Protein content of isolated left ventricular cardiomyocytes from sham-operated wild-type mice (1 to 422 of 5486)

Cardiomyocytes were enzymatically isolated from the left ventricles of adult wild-type mice that had undergone a sham operation, a control for aortic banding surgery. The cells were lysed whole and their proteins measured by data-independent label-free mass spectrometry.

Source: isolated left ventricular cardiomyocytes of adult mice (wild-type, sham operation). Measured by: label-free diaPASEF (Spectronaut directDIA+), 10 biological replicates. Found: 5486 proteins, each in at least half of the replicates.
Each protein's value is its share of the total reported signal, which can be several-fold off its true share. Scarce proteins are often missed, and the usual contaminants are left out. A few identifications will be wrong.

Myh6 [Q02566]: 3.1%; Actc1 [P68033]: 3.1%; Myh7 [Q91Z83]: 2.5%; Tpm1 [P58771]: 2%; Mdh2 [P08249]: 1.8%; Atp5f1a [Q03265]: 1.8%; Aco2 [Q99KI0]: 1.5%; Slc25a4 [P48962]: 1.4%; Atp2a2 [O55143]: 1.4%; Idh2 [P54071]: 1.3%; Atp5f1b [P56480]: 1.3%; Slc25a5 [P51881]: 1.2%.
Cs [Q9CZU6]: 1.2%; Got2 [P05202]: 1.2%; Slc25a3 [Q8VEM8]: 1%; Acaa2 [Q8BWT1]: 0.98%; H4c1 [P62806]: 0.97%; Mybpc3 [E9Q9T8]: 0.94%; Etfa [Q99LC5]: 0.93%; Hadhb [Q99JY0]: 0.87%; Hadha [Q8BMS1]: 0.81%; Acadl [A0A0R4J083]: 0.8%; Ckmt2 [Q6P8J7]: 0.76%; Myl3 [P09542]: 0.74%.
Uqcrc2 [Q9DB77]: 0.74%; Ogdh [Q60597]: 0.73%; Pdha1 [P35486]: 0.71%; Etfb [Q9DCW4]: 0.63%; Uqcr11 [Q9CPX8]: 0.62%; Sdha [Q8K2B3]: 0.6%; Etfdh [Q921G7]: 0.59%; H2bc7/H2bc12 [P10853]: 0.57%; Uqcrc1 [Q9CZ13]: 0.57%; Acadm [P45952]: 0.56%; Ndufa4 [Q62425]: 0.53%; Ndufs1 [Q91VD9]: 0.52%.
Acsl1 [P41216]: 0.51%; Atp5pb [Q9CQQ7]: 0.51%; Tnnc1 [P19123]: 0.48%; Actn2 [Q9JI91]: 0.47%; Atp5me [Q06185]: 0.47%; Eci1 [P42125]: 0.46%; Acadvl [P50544]: 0.46%; Pln [P61014]: 0.45%; Sod2 [P09671]: 0.44%; Atp5po [Q9DB20]: 0.43%; Prdx3 [P20108]: 0.43%; Ckmt1 [P30275]: 0.43%.
Hadh [Q61425]: 0.42%; Myom2 [Q14BI5]: 0.42%; Sucla2 [Q9Z2I9]: 0.38%; Atp5c1 [Q8C2Q8]: 0.38%; Slc25a11 [Q9CR62]: 0.37%; Cycs [P62897]: 0.36%; Sdhb [Q9CQA3]: 0.36%; Pdhb [Q9D051]: 0.36%; Ttn [A0A5K1VVQ9]: 0.35%; Atp5f1e [P56382]: 0.34%; Tnni3 [P48787]: 0.33%; Atp5mf [P56135]: 0.32%.
Mtco2 [P00405]: 0.31%; Uqcrfs1 [Q9CR68]: 0.3%; Cpt1b [Q924X2]: 0.29%; Prdx5 [P99029]: 0.29%; Srl [Q7TQ48]: 0.29%; Fh [P97807]: 0.29%; Ivd [Q9JHI5]: 0.28%; 001: 0.28%; Dlat [Q8BMF4]: 0.28%; Ndufs3 [Q9DCT2]: 0.27%; Atp2a3 [Q64518]: 0.27%; Tpm2 [P58774]: 0.27%.
Echs1 [Q8BH95]: 0.26%; Oxct1 [Q9D0K2]: 0.26%; Myom1 [Q62234]: 0.26%; Myl2 [P51667]: 0.26%; Cyc1 [Q9D0M3]: 0.26%; Fabp4 [P04117]: 0.25%; Acat1 [Q8QZT1]: 0.25%; Acot13 [Q9CQR4]: 0.25%; Idh3a [Q9D6R2]: 0.24%; Dlst [Q9D2G2]: 0.24%; Ndufa9 [Q9DC69]: 0.24%; H3-5/H3-3a [P02301]: 0.24%.
Aldh2 [P47738]: 0.24%; H2ac4/H2ac6/H2ac7/… [C0HKE1]: 0.24%; Atp5mg [Q9CPQ8]: 0.24%; Hspa9 [P38647]: 0.24%; Tnnt2 [P50752]: 0.23%; Decr1 [Q9CQ62]: 0.23%; Ndufa10 [Q99LC3]: 0.23%; Casq2 [O09161]: 0.22%; Mt-Cyb [P00158]: 0.22%; Hbb-bs [A8DUK4]: 0.22%; Acads [Q07417]: 0.22%; Ckm [P07310]: 0.22%.
Uqcr10 [Q8R1I1]: 0.21%; Atp5mk [Q78IK2]: 0.21%; Mdh1 [P14152]: 0.2%; Suclg1 [Q9WUM5]: 0.2%; Atp5mc1 [Q9CR84]: 0.2%; Hspe1 [Q64433]: 0.19%; Ndufs2 [Q91WD5]: 0.19%; Des [P31001]: 0.19%; Actn4 [P57780]: 0.19%; Ndufv1 [Q91YT0]: 0.18%; Atp1a1 [Q8VDN2]: 0.18%; Vdac1 [Q60932]: 0.18%.
Idh3g [P70404]: 0.18%; Ndufs7 [Q9DC70]: 0.18%; Eno3 [P21550]: 0.18%; Crat [P47934]: 0.17%; Hspd1 [P63038]: 0.17%; Cox4i1 [P19783]: 0.17%; Acss1 [Q99NB1]: 0.16%; Aifm1 [Q9Z0X1]: 0.16%; Actb [P60710]: 0.16%; Uqcrq [Q9CQ69]: 0.16%; Ndufa13 [Q9ERS2]: 0.16%; Atp1b1 [P14094]: 0.16%.
Dld [O08749]: 0.16%; C3 [P01027]: 0.15%; Myh3 [P13541]: 0.15%; Ndufa12 [Q7TMF3]: 0.15%; Pccb [Q99MN9]: 0.14%; Mtatp8 [P03930]: 0.14%; Cox6c [Q9CPQ1]: 0.14%; Nipsnap2 [Q7TMG8]: 0.14%; Hsd17b10 [O08756]: 0.14%; Apoa1 [Q00623]: 0.14%; Tufm [Q8BFR5]: 0.14%; Coq9 [Q8K1Z0]: 0.14%.
Hibch [Q8QZS1]: 0.13%; Acot1 [O55137]: 0.13%; Cd36 [Q08857]: 0.13%; Mpc1 [P63030]: 0.13%; Ech1 [O35459]: 0.13%; Cpt2 [P52825]: 0.13%; Mpc2 [Q9D023]: 0.13%; Atp5f1d [Q9D3D9]: 0.13%; Ndufs8 [Q8K3J1]: 0.13%; Vdac2 [Q60930]: 0.13%; Hspa8 [P63017]: 0.12%; Mfap1a/Mfap1b [C0HKD8]: 0.12%.
Aldoc [P05063]: 0.12%; Immt [Q8CAQ8]: 0.12%; Slc25a12 [Q8BH59]: 0.12%; Aldh6a1 [Q9EQ20]: 0.12%; C6 [E9Q6D8]: 0.12%; Sdhc [Q9CZB0]: 0.12%; Myh11 [A0A338P6K2]: 0.11%; Pcca [Q91ZA3]: 0.11%; Lrpprc [Q6PB66]: 0.11%; Ryr2 [E9Q401]: 0.11%; Fabp3 [P11404]: 0.11%; Atp1a2 [Q6PIE5]: 0.11%.
Lamc1 [F8VQJ3]: 0.11%; Hba [P01942]: 0.11%; Aldoa [P05064]: 0.11%; Gatd3 [Q9D172]: 0.1%; Ndufv2 [Q9D6J6]: 0.1%; Mccc2 [Q3ULD5]: 0.1%; Acad12 [D3Z7X0]: 0.099%; Hspa5 [P20029]: 0.098%; Csrp3 [P50462]: 0.096%; Eno1 [P17182]: 0.096%; Lama2 [Q60675]: 0.095%; Mtfp1 [Q9CRB8]: 0.094%.
Ndufa6 [Q9CQZ5]: 0.094%; Trim72 [Q1XH17]: 0.093%; Dhrs4 [Q99LB2]: 0.093%; Phb2 [O35129]: 0.091%; Cox7a1 [P56392]: 0.089%; Vdac3 [Q60931]: 0.087%; 017: 0.087%; Samm50 [Q8BGH2]: 0.087%; Hibadh [Q99L13]: 0.086%; Idh3b [A0A668KL51]: 0.085%; H1-3 [P43277]: 0.084%; Cryab [P23927]: 0.084%.
Slc25a20 [Q9Z2Z6]: 0.083%; Obscn [A2AAJ9]: 0.083%; Auh [Q9JLZ3]: 0.083%; Eef1a1 [P10126]: 0.081%; Nid1 [P10493]: 0.081%; Ogdhl [B2RXT3]: 0.08%; Hsdl2 [Q2TPA8]: 0.08%; Gstk1 [Q9DCM2]: 0.08%; Ndufb3 [Q9CQZ6]: 0.08%; Bdh1 [Q80XN0]: 0.078%; Ndufb5 [Q9CQH3]: 0.077%; Ndufb11 [O09111]: 0.077%.
Oat [P29758]: 0.074%; Lmna [P48678]: 0.074%; Ndufb4 [Q9CQC7]: 0.072%; Aldh4a1 [Q8CHT0]: 0.072%; Sptbn1 [Q62261]: 0.071%; Cox5b [P19536]: 0.071%; Rdx [P26043]: 0.07%; Idh1 [O88844]: 0.069%; Ndufb6 [Q3UIU2]: 0.069%; Mb [P04247]: 0.069%; Myl1 [P05977]: 0.069%; Hsd17b8 [P50171]: 0.068%.
Ndufa2 [Q9CQ75]: 0.068%; Ldhb [P16125]: 0.067%; Cox7b [P56393]: 0.067%; Mug1 [P28665]: 0.067%; Apoo [Q9DCZ4]: 0.067%; Acot2 [Q9QYR9]: 0.067%; Vim [P20152]: 0.065%; Eef1a2 [P62631]: 0.065%; Col6a3 [E9PWQ3]: 0.064%; Myh13 [B1AR69]: 0.063%; Ndufc2 [Q9CQ54]: 0.063%; Mtnd1 [P03888]: 0.063%.
Lamb1 [P02469]: 0.063%; Tpi1 [P17751]: 0.062%; Cox6a2 [P43023]: 0.061%; Pkm [P52480]: 0.061%; 002: 0.061%; Hsp90ab1 [P11499]: 0.06%; Sptan1 [P16546]: 0.06%; Ndufa11 [Q9D8B4]: 0.059%; Sdhd [Q9CXV1]: 0.059%; Kxd1 [E9QNP0]: 0.059%; P4hb [P09103]: 0.059%; Ehd2 [Q8BH64]: 0.058%.
Chchd3 [Q9CRB9]: 0.058%; Tpm3 [D3Z6I8]: 0.058%; Mccc1 [Q99MR8]: 0.057%; Smyd1 [P97443]: 0.056%; Dsp [E9Q557]: 0.056%; Ndufb2 [Q9CPU2]: 0.056%; Nceh1 [Q8BLF1]: 0.056%; Hsp90b1 [P08113]: 0.056%; Mgst3 [Q9CPU4]: 0.056%; Atp1a3 [Q6PIC6]: 0.056%; Coq10a [A0A1W2P7G5]: 0.056%; Actg2 [P63268]: 0.055%.
Dbt [P53395]: 0.055%; Ndufa5 [Q9CPP6]: 0.055%; Ndufb10 [Q9DCS9]: 0.054%; Rps9 [Q6ZWN5]: 0.054%; Gnb2 [P62880]: 0.054%; Atp5pd [Q9DCX2]: 0.053%; Vwa8 [Q8CC88]: 0.053%; Tubb4b [P68372]: 0.053%; Apool [Q78IK4]: 0.053%; Lamb2 [Q61292]: 0.053%; Atp5mj [P56379]: 0.052%; Ndufa1 [O35683]: 0.052%.
H1-0 [P10922]: 0.052%; Hk1 [P17710]: 0.052%; Cox5a [P12787]: 0.051%; Rps26 [P62855]: 0.051%; Hint2 [Q9D0S9]: 0.051%; Sepsecs [Q6P6M7]: 0.05%; Gpi [P06745]: 0.05%; Ctsd [P18242]: 0.049%; Rab11b [P46638]: 0.049%; Phb1 [P67778]: 0.049%; Ces1c [P23953]: 0.049%; Reep5 [G3X8R0]: 0.048%.
Rack1 [P68040]: 0.048%; Ppif [Q99KR7]: 0.048%; Got1 [P05201]: 0.048%; Rps3 [P62908]: 0.048%; Opa1 [P58281]: 0.048%; Fam162a [Q9D6U8]: 0.047%; H1-4 [P43274]: 0.047%; Lonp1 [Q8CGK3]: 0.047%; Alb [P07724]: 0.047%; Letm1 [Q9Z2I0]: 0.046%; Ndufa8 [Q9DCJ5]: 0.046%; Akr1b10 [G5E895]: 0.046%.
Fxyd1 [Q9Z239]: 0.046%; Gapdh [P16858]: 0.046%; Coq8a [Q60936]: 0.046%; Vcp [Q01853]: 0.046%; Ywhaz [P63101]: 0.046%; Aldh5a1 [Q8BWF0]: 0.046%; Rps16 [P14131]: 0.045%; Ppia [P17742]: 0.045%; Clybl [Q8R4N0]: 0.045%; Slc25a13 [Q9QXX4]: 0.045%; Ldb3 [Q9JKS4]: 0.044%; Rps7 [P62082]: 0.044%.
Hkdc1 [Q91W97]: 0.044%; Acad9 [Q8JZN5]: 0.043%; Cbr4 [Q91VT4]: 0.043%; Pik3c2a [Q61194]: 0.043%; Rplp0 [P14869]: 0.043%; Actbl2 [Q8BFZ3]: 0.043%; Hk2 [O08528]: 0.042%; 004: 0.042%; Rpl8 [P62918]: 0.042%; Trap1 [Q9CQN1]: 0.042%; Ehd4 [Q9EQP2]: 0.042%; Slc16a1 [P53986]: 0.042%.
Mtnd4 [P03911]: 0.041%; Rpl6 [P47911]: 0.041%; Uqcrb [Q9D855]: 0.041%; PYGM [048]: 0.04%; Rpl7 [P14148]: 0.04%; Fbn1 [Q61554]: 0.04%; Kyat3 [Q71RI9]: 0.04%; Sccpdh [Q8R127]: 0.04%; Cisd1 [Q91WS0]: 0.04%; Vcl [Q64727]: 0.039%; Cav1 [P49817]: 0.039%; Cttn [Q60598]: 0.039%.
Ndufa3 [Q9CQ91]: 0.039%; Pdk1 [Q8BFP9]: 0.039%; Shmt2 [Q9CZN7]: 0.039%; Iars2 [Q8BIJ6]: 0.039%; Ndufb9 [Q9CQJ8]: 0.039%; Eef2 [P58252]: 0.039%; Ndufs4 [Q9CXZ1]: 0.038%; Ak3 [Q9WTP7]: 0.038%; Sdr39u1 [Q5M8N4]: 0.038%; Rtn4ip1 [A0A0R4J0S3]: 0.038%; Fhl2 [O70433]: 0.038%; Hmgb1 [P63158]: 0.038%.
Hspg2 [E9PZ16]: 0.037%; Mtch2 [Q791V5]: 0.037%; Prdx2 [Q61171]: 0.037%; Acad8 [Q9D7B6]: 0.037%; Ces1d [Q8VCT4]: 0.037%; Epb41l2 [O70318]: 0.037%; Lnpep [Q8C129]: 0.037%; Cavin1 [O54724]: 0.037%; Gsn [P13020]: 0.036%; Rpl28 [P41105]: 0.036%; Acadsb [Q9DBL1]: 0.036%; Igkv8-28 [A0A075B5N3]: 0.036%.
Cox20 [Q9D7J4]: 0.036%; Hhatl [Q9D1G3]: 0.036%; Nid2 [O88322]: 0.035%; Rps18 [P62270]: 0.035%; Rpl4 [Q9D8E6]: 0.035%; Mlycd [Q99J39]: 0.035%; Rmdn1 [Q9DCV4]: 0.034%; Micos10 [Q7TNS2]: 0.034%; 016: 0.034%; Serpinh1 [P19324]: 0.034%; UPF0598 protein C8orf82 homolog (Q8VE95): 0.034%; Rpl14 [Q9CR57]: 0.034%.
Canx [P35564]: 0.034%; Ldha [P06151]: 0.034%; Rpsa [P14206]: 0.034%; Cltc [Q68FD5]: 0.033%; Rpl13 [P47963]: 0.033%; Calm1/Calm2/Calm3 [P0DP26]: 0.033%; Hsd17b4 [P51660]: 0.032%; Abcb8 [Q9CXJ4]: 0.032%; Endog [O08600]: 0.032%; Akr7a2 [Q8CG76]: 0.032%; Gfm1 [Q8K0D5]: 0.032%; mt-Co3 [P00416]: 0.032%.
Ndufs6 [P52503]: 0.032%; Isoc2a [P85094]: 0.031%; Zfp850 [J3QPC5]: 0.031%; Cox6b1 [P56391]: 0.031%; Sgca [P82350]: 0.031%; Nup85 [Q8R480]: 0.031%; Pdlim5 [D9J302]: 0.031%; Flnc [Q8VHX6]: 0.031%; Bphl [Q8R164]: 0.031%; Prdx1 [P35700]: 0.03%; Bckdhb [Q6P3A8]: 0.03%; Fxn [O35943]: 0.03%.
Pdhx [Q8BKZ9]: 0.03%; Rpl27a [P14115]: 0.03%; Tmed2 [Q9R0Q3]: 0.03%; Itga7 [Q61738]: 0.03%; Arf3/Arf1 [P61205]: 0.03%; Ppib [P24369]: 0.03%; Pgk1 [P09411]: 0.03%; Pgam2 [O70250]: 0.03%; Bcam [Q9R069]: 0.03%; Msn [P26041]: 0.03%; Mmut [P16332]: 0.03%; Afg3l2 [Q8JZQ2]: 0.029%.
Lap3 [Q9CPY7]: 0.029%; Anxa2 [P07356]: 0.029%; Rtn2 [O70622]: 0.029%; Pmpca [Q9DC61]: 0.029%; Suclg2 [Q9Z2I8]: 0.029%; Arpc4 [P59999]: 0.028%; Rps8 [P62242]: 0.028%; Hrc [G5E8J6]: 0.028%; Flna [Q8BTM8]: 0.028%; Lmnb1 [P14733]: 0.028%; Ndufab1 [Q9CR21]: 0.028%; Ndufb8 [Q9D6J5]: 0.028%.
Bri3bp [Q8BXV2]: 0.028%; Glud1 [P26443]: 0.028%; Atp5a1 [D3Z6F5]: 0.028%; Col4a1 [P02463]: 0.027%; Capzb [P47757]: 0.027%; Nme1 [P15532]: 0.027%; mt-Nd2 [P03893]: 0.027%; Rpl13a [P19253]: 0.027%; Aqp1 [Q02013]: 0.027%; Sgcd [P82347]: 0.027%; Isca2 [Q9DCB8]: 0.027%; Col6a1 [Q04857]: 0.027%.
Lypla1 [P97823]: 0.027%; Mtnd5 [P03921]: 0.026%; Rap1a [P62835]: 0.026%; Cox7a2 [P48771]: 0.026%; Rps4x [P62702]: 0.026%; Gstm1 [P10649]: 0.026%; Amacr [O09174]: 0.025%; Eci2 [Q9WUR2]: 0.025%; Me3 [Q8BMF3]: 0.025%; Myo1c [Q9WTI7]: 0.025%; Tgm2 [P21981]: 0.025%; L2hgdh [Q91YP0]: 0.025%.
Fn1 [P11276]: 0.025%; Cox7c [P17665]: 0.025%.

The most abundant proteins are sarcomere components (cardiac alpha-actin, the myosin heavy chains Myh6 and Myh7, tropomyosin, myosin-binding protein C) and mitochondrial enzymes of oxidative phosphorylation, the citric acid cycle and fatty-acid beta-oxidation. This matches the heavy reliance of adult cardiomyocytes on mitochondrial fatty-acid oxidation. The Ca2+-handling proteins SERCA2 (Atp2a2) and phospholamban also rank high.